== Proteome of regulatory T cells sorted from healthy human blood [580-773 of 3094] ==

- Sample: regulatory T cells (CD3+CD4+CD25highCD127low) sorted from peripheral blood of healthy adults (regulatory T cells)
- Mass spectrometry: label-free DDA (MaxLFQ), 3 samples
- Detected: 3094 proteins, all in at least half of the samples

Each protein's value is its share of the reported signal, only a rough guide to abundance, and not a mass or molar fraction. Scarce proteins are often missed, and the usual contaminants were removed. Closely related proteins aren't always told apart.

580. KARS1 [Q15046]	0.026%
581. PSMB9 [P28065]	0.026%
582. FKBP1A [P62942]	0.026%
583. RPN2 [P04844]	0.026%
584. PSMC3 [P17980]	0.026%
585. RASAL3 [Q86YV0]	0.026%
586. ANP32E [Q9BTT0]	0.026%
587. DOCK8 [Q8NF50]	0.025%
588. CBR1 [P16152]	0.025%
589. HNRNPH3 [P31942]	0.025%
590. PSMD11 [O00231]	0.025%
591. PSMA4 [P25789]	0.025%
592. HNRNPAB [Q99729]	0.025%
593. TXN [P10599]	0.025%
594. SNRNP70 [P08621]	0.025%
595. SMARCA5 [O60264]	0.025%
596. PPA2 [Q9H2U2]	0.025%
597. RPL23 [P62829]	0.025%
598. HARS1 [P12081]	0.025%
599. CAPG [P40121]	0.025%
600. EIF3C/EIF3CL [Q99613]	0.025%
601. PGLS [O95336]	0.024%
602. TAPBP [O15533]	0.024%
603. RPL13A [P40429]	0.024%
604. BCAP31 [P51572]	0.024%
605. DDX24 [Q9GZR7]	0.024%
606. YWHAH [Q04917]	0.024%
607. GALM [Q96C23]	0.024%
608. AP2B1 [P63010]	0.024%
609. AIP [O00170]	0.024%
610. RTRAF [Q9Y224]	0.024%
611. FAM107B [Q9H098]	0.024%
612. ERO1A [Q96HE7]	0.024%
613. PSMB8 [P28062]	0.024%
614. ERAP1 [Q9NZ08]	0.024%
615. ATP5PF [P18859]	0.024%
616. TSTD1 [Q8NFU3]	0.024%
617. ERP29 [P30040]	0.024%
618. PSMA2 [P25787]	0.024%
619. CTSD [P07339]	0.024%
620. VDAC3 [Q9Y277]	0.024%
621. RPS27 [P42677]	0.024%
622. ARHGAP4 [P98171]	0.024%
623. PDHB [P11177]	0.024%
624. PNP [P00491]	0.024%
625. USP14 [P54578]	0.024%
626. IPO5 [O00410]	0.024%
627. PSMD5 [Q16401]	0.024%
628. XRN2 [Q9H0D6]	0.024%
629. PSMD13 [Q9UNM6]	0.024%
630. PSMD3 [O43242]	0.023%
631. OSTF1 [Q92882]	0.023%
632. DLD [P09622]	0.023%
633. PRKAR1A [P10644]	0.023%
634. ATP5PB [P24539]	0.023%
635. ETFB [P38117]	0.023%
636. FNBP1 [Q96RU3]	0.023%
637. EPB41 [P11171]	0.023%
638. HADH [Q16836]	0.023%
639. TPP1 [O14773]	0.023%
640. SASH3 [O75995]	0.023%
641. COPB1 [P53618]	0.023%
642. RGS10 [O43665]	0.023%
643. RANBP2 [P49792]	0.023%
644. RAB5C [P51148]	0.023%
645. RCC2 [Q9P258]	0.023%
646. RPS6KA3 [P51812]	0.023%
647. DAZAP1 [Q96EP5]	0.023%
648. MYL1/MYL3 [P05976]	0.023%
649. RPL38 [P63173]	0.023%
650. CYFIP2 [Q96F07]	0.023%
651. RBM39 [Q14498]	0.023%
652. HINT1 [P49773]	0.023%
653. TPP2 [P29144]	0.022%
654. GART [P22102]	0.022%
655. HMGN2 [P05204]	0.022%
656. TCEA1 [P23193]	0.022%
657. GRAP2 [O75791]	0.022%
658. CLIP1 [P30622]	0.022%
659. FKBP3 [Q00688]	0.022%
660. EIF3L [Q9Y262]	0.022%
661. SNRPN/SNRPB [P63162]	0.022%
662. LRPPRC [P42704]	0.022%
663. ARHGAP1 [Q07960]	0.022%
664. SNRPD3 [P62318]	0.022%
665. DDX6 [P26196]	0.022%
666. VCL [P18206]	0.022%
667. EIF2S1 [P05198]	0.022%
668. EIF2S3/EIF2S3B [P41091]	0.022%
669. USP7 [Q93009]	0.022%
670. THYN1 [Q9P016]	0.022%
671. ADSL [P30566]	0.022%
672. SART3 [Q15020]	0.022%
673. PSPC1 [Q8WXF1]	0.021%
674. SNRPA [P09012]	0.021%
675. DDOST [P39656]	0.021%
676. EEF1B2 [P24534]	0.021%
677. NDRG1 [Q92597]	0.021%
678. SUPT16H [Q9Y5B9]	0.021%
679. FARSB [Q9NSD9]	0.021%
680. HPRT1 [P00492]	0.021%
681. OTUB1 [Q96FW1]	0.021%
682. YARS1 [P54577]	0.021%
683. SLC25A11 [Q02978]	0.021%
684. CCS [O14618]	0.021%
685. ITGB2 [P05107]	0.021%
686. CPNE1 [Q99829]	0.021%
687. AIFM1 [O95831]	0.021%
688. SOD2 [P04179]	0.021%
689. H2AX/H2AC1 [P16104]	0.021%
690. EIF3F [O00303]	0.021%
691. CACYBP [Q9HB71]	0.021%
692. CRYZ [Q08257]	0.021%
693. IDH3A [P50213]	0.021%
694. RPS28 [P62857]	0.02%
695. RPL32 [P62910]	0.02%
696. PPP1R18 [Q6NYC8]	0.02%
697. TOP1 [P11387]	0.02%
698. RPS10 [P46783]	0.02%
699. RPL35 [P42766]	0.02%
700. CD5 [P06127]	0.02%
701. POLR2A [P24928]	0.02%
702. THUMPD1 [Q9NXG2]	0.02%
703. PSMD1 [Q99460]	0.02%
704. WIPF1 [O43516]	0.02%
705. PFKP [Q01813]	0.02%
706. PDCD5 [O14737]	0.02%
707. HLA-C [P10321]	0.02%
708. GPX1 [P07203]	0.02%
709. PPP2CA [P67775]	0.02%
710. APBB1IP [Q7Z5R6]	0.02%
711. ME2 [P23368]	0.02%
712. IARS2 [Q9NSE4]	0.02%
713. TMEM43 [Q9BTV4]	0.02%
714. NDUFA4 [O00483]	0.02%
715. ECHS1 [P30084]	0.02%
716. PSMB3 [P49720]	0.02%
717. PML [P29590]	0.02%
718. HMOX2 [P30519]	0.02%
719. TOP2B [Q02880]	0.02%
720. ACTR1A [P61163]	0.02%
721. PAICS [P22234]	0.02%
722. EIF3D [O15371]	0.02%
723. LGALS3 [P17931]	0.02%
724. GLRX [P35754]	0.019%
725. DPP3 [Q9NY33]	0.019%
726. OXCT1 [P55809]	0.019%
727. KTN1 [Q86UP2]	0.019%
728. NFKB1 [P19838]	0.019%
729. UBTF [P17480]	0.019%
730. PTPRCAP [Q14761]	0.019%
731. ACAT2 [Q9BWD1]	0.019%
732. ITGAL [P20701]	0.019%
733. TMEM109 [Q9BVC6]	0.019%
734. PPP1R7 [Q15435]	0.019%
735. OPA1 [O60313]	0.019%
736. PRPSAP2 [O60256]	0.019%
737. CDC5L [Q99459]	0.019%
738. LCP2 [Q13094]	0.019%
739. PPP1R12A [O14974]	0.019%
740. ENO2 [P09104]	0.019%
741. PSMC4 [P43686]	0.019%
742. VPS4B [O75351]	0.019%
743. ESD [P10768]	0.019%
744. TMA7 [Q9Y2S6]	0.019%
745. RPL31 [P62899]	0.019%
746. CAPZA2 [P47755]	0.019%
747. DDX39A [O00148]	0.019%
748. RPS24 [P62847]	0.019%
749. JPT1 [Q9UK76]	0.019%
750. PUF60 [Q9UHX1]	0.019%
751. DDT/DDTL [P30046]	0.019%
752. PDS5A [Q29RF7]	0.019%
753. CELF2 [O95319]	0.019%
754. FLII [Q13045]	0.019%
755. LARS1 [Q9P2J5]	0.019%
756. TFAM [Q00059]	0.019%
757. NUDT21 [O43809]	0.019%
758. DNAJC9 [Q8WXX5]	0.019%
759. GARS1 [P41250]	0.019%
760. CD47 [Q08722]	0.019%
761. SNRPG/SNRPGP15 [P62308]	0.019%
762. RPA2 [P15927]	0.019%
763. PPM1G [O15355]	0.018%
764. MTPN [P58546]	0.018%
765. EIF3I [Q13347]	0.018%
766. DNPEP [Q9ULA0]	0.018%
767. RPRD1B [Q9NQG5]	0.018%
768. CPNE3 [O75131]	0.018%
769. G6PD [P11413]	0.018%
770. PIP4K2A [P48426]	0.018%
771. CYB5R3 [P00387]	0.018%
772. DLAT [P10515]	0.018%
773. EIF3E [P60228]	0.018%